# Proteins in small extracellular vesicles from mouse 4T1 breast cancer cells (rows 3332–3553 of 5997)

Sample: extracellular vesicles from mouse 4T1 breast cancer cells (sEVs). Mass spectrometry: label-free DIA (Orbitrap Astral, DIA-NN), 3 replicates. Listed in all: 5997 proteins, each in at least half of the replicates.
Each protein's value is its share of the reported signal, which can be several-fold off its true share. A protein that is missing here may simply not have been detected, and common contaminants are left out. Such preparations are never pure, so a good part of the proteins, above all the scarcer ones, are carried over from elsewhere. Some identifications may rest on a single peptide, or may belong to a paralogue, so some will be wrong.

| rank | gene | amount (ppm) | detected in | usual location |
| --- | --- | --- | --- | --- |
| 3332 | Kifbp | 16 | 3/3 | cytoplasm and cytoskeleton |
| 3333 | Nup88 | 16 | 3/3 | nucleus and nuclear pore complex |
| 3334 | Sccpdh | 16 | 3/3 |  |
| 3335 | Galns | 16 | 3/3 | lysosome |
| 3336 | Ppm1a | 16 | 3/3 | nucleus and cytoplasm |
| 3337 | Kif1b | 16 | 3/3 | cytoplasm and cytoskeleton |
| 3338 | Snrpc | 16 | 3/3 | nucleus |
| 3339 | Adnp | 16 | 3/3 | nucleus and chromosome |
| 3340 | Washc2 | 16 | 3/3 | early endosome membrane and cell membrane |
| 3341 | Rpp38 | 16 | 3/3 | nucleus and nucleolus |
| 3342 | Nle1 | 16 | 3/3 | nucleus and nucleolus |
| 3343 | Hs6st1 | 16 | 3/3 | membrane |
| 3344 | Fbxl15 | 16 | 3/3 | cytoplasm |
| 3345 | Med1 | 16 | 3/3 | nucleus |
| 3346 | Nelfb | 16 | 3/3 | nucleus |
| 3347 | Btc | 16 | 3/3 | secreted and extracellular space |
| 3348 | Gtf2a1 | 16 | 3/3 | nucleus |
| 3349 | Cd1d1 | 16 | 3/3 | cell membrane and endosome membrane |
| 3350 | Nme3 | 16 | 3/3 | mitochondrion and cytoplasm |
| 3351 | Erfe | 16 | 3/3 | secreted |
| 3352 | Fggy | 16 | 3/3 |  |
| 3353 | Larp4b | 16 | 3/3 | cytoplasm and cytosol |
| 3354 | Masp2 | 16 | 3/3 | secreted |
| 3355 | Washc1 | 16 | 3/3 | early endosome membrane and recycling endosome membrane |
| 3356 | Hook3 | 16 | 3/3 | cytoplasm and cytoskeleton |
| 3357 | Sos1 | 16 | 3/3 |  |
| 3358 | Trim32 | 16 | 3/3 | cytoplasm |
| 3359 | Thada | 16 | 3/3 |  |
| 3360 | Atg4b | 16 | 3/3 | cytoplasm and cytosol |
| 3361 | Enah | 16 | 3/3 | cytoplasm and cytoskeleton |
| 3362 | Adck5 | 16 | 3/3 | membrane |
| 3363 | Cyp51a1 | 16 | 3/3 | endoplasmic reticulum and microsome membrane |
| 3364 | Ciapin1 | 16 | 3/3 | cytoplasm and nucleus |
| 3365 | Dvl1 | 16 | 3/3 | cell membrane and cytoplasm |
| 3366 | Atp5mk | 16 | 3/3 | mitochondrion |
| 3367 | Pigs | 16 | 3/3 | endoplasmic reticulum |
| 3368 | Ap1m1 | 16 | 3/3 | Golgi and cytoplasmic vesicle |
| 3369 | Rfc1 | 16 | 3/3 | nucleus |
| 3370 | Itfg1 | 16 | 3/3 | secreted and membrane |
| 3371 | Rab3gap1 | 16 | 3/3 | cytoplasm and endoplasmic reticulum |
| 3372 | Crip1 | 16 | 3/3 |  |
| 3373 | Cbl | 16 | 3/3 | cytoplasm and cell membrane |
| 3374 | Hells | 16 | 3/3 | nucleus |
| 3375 | Pld2 | 16 | 3/3 | cell membrane |
| 3376 | Myo7a | 16 | 3/3 | cytoplasm and cell cortex |
| 3377 | Arhgef10l | 16 | 3/3 | cytoplasm |
| 3378 | Far1 | 16 | 3/3 | peroxisome |
| 3379 | Dpp9 | 16 | 3/3 | cytoplasm and cytosol |
| 3380 | Dynlt1 | 16 | 3/3 | Golgi and cytoplasm |
| 3381 | Ccdc6 | 16 | 3/3 | cytoplasm and cytoskeleton |
| 3382 | Prpf31 | 16 | 3/3 | nucleus and cajal body |
| 3383 | Spg7 | 16 | 3/3 | mitochondrion |
| 3384 | Aasdhppt | 16 | 3/3 | cytoplasm and cytosol |
| 3385 | Tfap2a | 15 | 3/3 | nucleus |
| 3386 | Zng1 | 15 | 3/3 | nucleus |
| 3387 | Thrap3 | 15 | 3/3 | nucleus and nucleoplasm |
| 3388 | Mkln1 | 15 | 3/3 | cytoplasm and cytosol |
| 3389 | Leo1 | 15 | 3/3 | nucleus |
| 3390 | Gcat | 15 | 3/3 | mitochondrion and nucleus |
| 3391 | Sympk | 15 | 3/3 | cytoplasm and cytoskeleton |
| 3392 | H2bc26 | 15 | 3/3 | nucleus and chromosome |
| 3393 | Zc3h15 | 15 | 3/3 | cytoplasm and nucleus |
| 3394 | Rbms2 | 15 | 3/3 | nucleus |
| 3395 | Orc5 | 15 | 3/3 | nucleus and chromosome |
| 3396 | Prrc2c | 15 | 3/3 | cytoplasm and stress granule |
| 3397 | Rnf123 | 15 | 3/3 | cytoplasm |
| 3398 | Smo | 15 | 3/3 | cell membrane and cell projection |
| 3399 | L1cam | 15 | 3/3 | cell membrane and cell projection |
| 3400 | Tor1a | 15 | 3/3 | endoplasmic reticulum and nucleus |
| 3401 | Qtrt2 | 15 | 3/3 | cytoplasm and mitochondrion |
| 3402 | Ctu2 | 15 | 3/3 | cytoplasm |
| 3403 | Lrp10 | 15 | 3/3 | membrane and coated pit |
| 3404 | Naa30 | 15 | 3/3 | cytoplasm and nucleus |
| 3405 | Lmln | 15 | 3/3 | cytoplasm and lipid droplet |
| 3406 | Fn3krp | 15 | 3/3 |  |
| 3407 | Ptpn9 | 15 | 3/3 | cytoplasm |
| 3408 | Tbc1d13 | 15 | 3/3 | membrane and cytoplasm |
| 3409 | Crtap | 15 | 3/3 | secreted and extracellular space |
| 3410 | Rnf20 | 15 | 3/3 | nucleus |
| 3411 | Agpat3 | 15 | 3/3 | endoplasmic reticulum and nucleus |
| 3412 | Ltbp2 | 15 | 3/3 | secreted and extracellular space |
| 3413 | Anapc10 | 15 | 3/3 |  |
| 3414 | Spcs2 | 15 | 3/3 | endoplasmic reticulum |
| 3415 | Lrch4 | 15 | 3/3 | cell membrane |
| 3416 | Baz1a | 15 | 3/3 | nucleus |
| 3417 | Pum2 | 15 | 3/3 | cytoplasm and cytoplasmic granule |
| 3418 | Uba5 | 15 | 3/3 | cytoplasm and nucleus |
| 3419 | Q9D937 | 15 | 3/3 |  |
| 3420 | Tor1b | 15 | 3/3 | endoplasmic reticulum and nucleus |
| 3421 | Vps33a | 15 | 3/3 | cytoplasmic vesicle and late endosome membrane |
| 3422 | Arg1 | 15 | 3/3 | cytoplasm and cytoplasmic granule |
| 3423 | Pck2 | 15 | 3/3 | mitochondrion |
| 3424 | Abcb8 | 15 | 2/3 | mitochondrion |
| 3425 | Pomt1 | 15 | 2/3 | endoplasmic reticulum |
| 3426 | Noc2l | 15 | 3/3 | nucleus and nucleoplasm |
| 3427 | Pter | 15 | 3/3 | cytoplasm and cytosol |
| 3428 | Cdc34 | 15 | 3/3 | cytoplasm and nucleus |
| 3429 | Mylk | 15 | 3/3 | cytoplasm and cell projection |
| 3430 | Adgrg1 | 15 | 3/3 | cell membrane and secreted |
| 3431 | Chordc1 | 15 | 3/3 |  |
| 3432 | Prkcsh | 15 | 3/3 | endoplasmic reticulum |
| 3433 | Prp4k | 15 | 3/3 | nucleus and chromosome |
| 3434 | Wipi1 | 15 | 3/3 | Golgi and endosome |
| 3435 | Tbc1d2 | 15 | 3/3 | cytoplasm and cytoplasmic vesicle |
| 3436 | Matn2 | 15 | 3/3 | secreted |
| 3437 | Nde1 | 15 | 3/3 | cytoplasm and cytoskeleton |
| 3438 | Adat3 | 15 | 3/3 |  |
| 3439 | Larp4 | 15 | 3/3 | cytoplasm and stress granule |
| 3440 | Scrn1 | 15 | 3/3 | cytoplasm |
| 3441 | Enoph1 | 15 | 3/3 | cytoplasm and nucleus |
| 3442 | Nbeal2 | 15 | 3/3 | endoplasmic reticulum |
| 3443 | Ctdnep1 | 15 | 3/3 | endoplasmic reticulum and nucleus |
| 3444 | Ghitm | 15 | 3/3 | mitochondrion |
| 3445 | Atad1 | 15 | 3/3 | mitochondrion and peroxisome |
| 3446 | Mapk9 | 15 | 3/3 | cytoplasm and nucleus |
| 3447 | Parn | 15 | 3/3 | nucleus and cytoplasm |
| 3448 | Ggta1 | 15 | 3/3 | Golgi |
| 3449 | Mocs1 | 15 | 2/3 |  |
| 3450 | Lgr6 | 15 | 3/3 | cell membrane |
| 3451 | Znfx1 | 15 | 3/3 | mitochondrion and cytoplasm |
| 3452 | Spn | 15 | 3/3 | membrane and cell projection |
| 3453 | Cpsf4 | 15 | 3/3 | nucleus |
| 3454 | Get4 | 15 | 3/3 | cytoplasm and cytosol |
| 3455 | Nfyb | 15 | 3/3 | nucleus |
| 3456 | Taf9 | 15 | 3/3 | nucleus |
| 3457 | Slc38a10 | 15 | 3/3 | membrane |
| 3458 | Tnfrsf1b | 15 | 3/3 | membrane |
| 3459 | Kif11 | 15 | 3/3 | cytoplasm and cytoskeleton |
| 3460 | Ppp2r1b | 15 | 3/3 |  |
| 3461 | Tpd52l1 | 15 | 3/3 |  |
| 3462 | Pdxk | 15 | 3/3 | cytoplasm and cytosol |
| 3463 | Pdcd11 | 15 | 3/3 | nucleus and nucleolus |
| 3464 | Aldh1l2 | 15 | 3/3 | mitochondrion |
| 3465 | Oxa1l | 15 | 3/3 | mitochondrion |
| 3466 | Atp6v1d | 15 | 3/3 | membrane and cytoplasmic vesicle |
| 3467 | Cnpy2 | 15 | 3/3 | endoplasmic reticulum |
| 3468 | Kin | 15 | 3/3 | nucleus and cytoplasm |
| 3469 | Golim4 | 15 | 3/3 | Golgi and endosome membrane |
| 3470 | Ckap4 | 15 | 3/3 | endoplasmic reticulum and cell membrane |
| 3471 | Golt1b | 15 | 3/3 | Golgi |
| 3472 | Wdr33 | 15 | 3/3 | nucleus |
| 3473 | Gstm2 | 15 | 3/3 | cytoplasm |
| 3474 | Chek1 | 15 | 3/3 | nucleus and chromosome |
| 3475 | Bola2 | 15 | 3/3 | cytoplasm and nucleus |
| 3476 | Agpat1 | 15 | 3/3 | endoplasmic reticulum |
| 3477 | Pltp | 15 | 3/3 | secreted and nucleus |
| 3478 | Mipep | 15 | 2/3 | mitochondrion |
| 3479 | Eny2 | 15 | 3/3 | nucleus and nucleoplasm |
| 3480 | Pgp | 15 | 3/3 |  |
| 3481 | Exoc8 | 15 | 3/3 | cytoplasm and perinuclear region |
| 3482 | Yipf1 | 15 | 3/3 | Golgi and late endosome membrane |
| 3483 | Dennd1a | 15 | 3/3 | cytoplasmic vesicle and clathrin-coated vesicle membrane |
| 3484 | Slc2a9 | 15 | 3/3 | basolateral cell membrane and apical cell membrane |
| 3485 | Nt5c3a | 15 | 3/3 | cytoplasm |
| 3486 | Ppp2r2d | 15 | 3/3 | cytoplasm |
| 3487 | F13b | 15 | 3/3 | secreted |
| 3488 | Strn4 | 15 | 3/3 | cytoplasm and membrane |
| 3489 | Srprb | 15 | 3/3 | endoplasmic reticulum |
| 3490 | Pik3r4 | 15 | 3/3 | late endosome and cytoplasmic vesicle |
| 3491 | Afap1 | 14 | 3/3 | cytoplasm and cytoskeleton |
| 3492 | Smim5 | 14 | 3/3 | membrane |
| 3493 | Kif14 | 14 | 3/3 | nucleus and cytoplasm |
| 3494 | Polr3d | 14 | 2/3 | nucleus |
| 3495 | Rfx1 | 14 | 3/3 | nucleus |
| 3496 | Arhgap12 | 14 | 3/3 |  |
| 3497 | Nifk | 14 | 3/3 | nucleus and nucleolus |
| 3498 | Scamp1 | 14 | 3/3 | Golgi and recycling endosome membrane |
| 3499 | Nxn | 14 | 3/3 | cytoplasm and cytosol |
| 3500 | Ipo13 | 14 | 3/3 | cytoplasm and nucleus |
| 3501 | Ssbp2 | 14 | 3/3 | nucleus |
| 3502 | Eepd1 | 14 | 3/3 |  |
| 3503 | Acaa2 | 14 | 3/3 | mitochondrion |
| 3504 | Stk11ip | 14 | 3/3 | cytoplasm |
| 3505 | Ints9 | 14 | 3/3 | nucleus and cytoplasm |
| 3506 | Larp7 | 14 | 3/3 | nucleus and nucleoplasm |
| 3507 | Trmt2a | 14 | 3/3 | cytoplasm and cytosol |
| 3508 | Otud7b | 14 | 3/3 | cytoplasm and nucleus |
| 3509 | Megf8 | 14 | 3/3 | membrane |
| 3510 | Parg | 14 | 3/3 | nucleus |
| 3511 | Atxn7l3b | 14 | 3/3 | cytoplasm |
| 3512 | Mapkapk2 | 14 | 3/3 | cytoplasm and nucleus |
| 3513 | Prkcb | 14 | 2/3 | cytoplasm and nucleus |
| 3514 | Smpd4 | 14 | 3/3 | endoplasmic reticulum and Golgi |
| 3515 | Thg1l | 14 | 3/3 | cytoplasm and mitochondrion |
| 3516 | Plxna4 | 14 | 3/3 | cell membrane |
| 3517 | Slc9a6 | 14 | 3/3 | endosome membrane and recycling endosome membrane |
| 3518 | Nubp2 | 14 | 3/3 | nucleus and cytoplasm |
| 3519 | Aga | 14 | 3/3 | lysosome |
| 3520 | Ralbp1 | 14 | 3/3 | cell membrane and cytoplasm |
| 3521 | Mbd2 | 14 | 3/3 | nucleus and chromosome |
| 3522 | Mbd3 | 14 | 3/3 | nucleus and chromosome |
| 3523 | Tlnrd1 | 14 | 3/3 |  |
| 3524 | Mak16 | 14 | 3/3 | nucleus and nucleolus |
| 3525 | Fibp | 14 | 3/3 | nucleus and endomembrane system |
| 3526 | Tmem222 | 14 | 3/3 | membrane and cell projection |
| 3527 | Rnd3 | 14 | 3/3 | Golgi |
| 3528 | Slc41a1 | 14 | 3/3 | cell membrane and basolateral cell membrane |
| 3529 | Pnn | 14 | 3/3 | nucleus and cell junction |
| 3530 | Nceh1 | 14 | 3/3 | cell membrane and microsome |
| 3531 | Dctd | 14 | 3/3 |  |
| 3532 | Pla1a | 14 | 3/3 | secreted |
| 3533 | Rnf126 | 14 | 3/3 | cytoplasm and nucleus |
| 3534 | Jag1 | 14 | 3/3 | membrane and cell membrane |
| 3535 | Eml1 | 14 | 3/3 | cytoplasm and perinuclear region |
| 3536 | Eef1akmt2 | 14 | 3/3 | cytoplasm and nucleus |
| 3537 | Usp32 | 14 | 3/3 | Golgi |
| 3538 | Armc10 | 14 | 3/3 | endoplasmic reticulum and mitochondrion |
| 3539 | Swi5 | 14 | 3/3 | nucleus |
| 3540 | Exoc6b | 14 | 3/3 |  |
| 3541 | Kpna4 | 14 | 3/3 | cytoplasm and nucleus |
| 3542 | Mapk12 | 14 | 3/3 | cytoplasm and nucleus |
| 3543 | Sipa1l3 | 14 | 3/3 | apical cell membrane |
| 3544 | Ccdc88a | 14 | 3/3 | cell membrane and cytoplasm |
| 3545 | Kif1c | 14 | 3/3 | cytoplasm and cytoskeleton |
| 3546 | Rfk | 14 | 3/3 | cytoplasm |
| 3547 | Pop7 | 14 | 3/3 | nucleus and nucleolus |
| 3548 | Phlda3 | 14 | 3/3 | cytoplasm and membrane |
| 3549 | Uba7 | 14 | 3/3 | cytoplasm and nucleus |
| 3550 | Ncaph | 14 | 3/3 | nucleus and cytoplasm |
| 3551 | Ubr1 | 14 | 3/3 | cytoplasm and cytosol |
| 3552 | Pfkfb2 | 14 | 3/3 |  |
| 3553 | Guf1 | 14 | 3/3 | mitochondrion |